**LOC_Os03g21370, Expressed protein, Oryza sativa [Q10LX5]**

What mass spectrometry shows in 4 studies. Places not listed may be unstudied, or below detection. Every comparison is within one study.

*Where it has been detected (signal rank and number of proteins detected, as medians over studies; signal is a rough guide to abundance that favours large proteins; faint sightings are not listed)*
* seedling  rank 590 of 4200 (1 study)
* shoot (Oryza sativa with Rhizoctonia solani)  rank 700 of 4300 (1 study)
* shoot  rank 700 of 4300 (1 study)
* leaf  rank 1200 of 3700 (2 studies, 180 to 2300)

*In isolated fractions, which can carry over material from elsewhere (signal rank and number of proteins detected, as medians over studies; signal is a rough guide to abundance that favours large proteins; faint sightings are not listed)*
* shoot, extracellular vesicles (Oryza sativa with Rhizoctonia solani)  rank 660 of 3300 (1 study)
* shoot, extracellular vesicles  rank 870 of 3900 (1 study)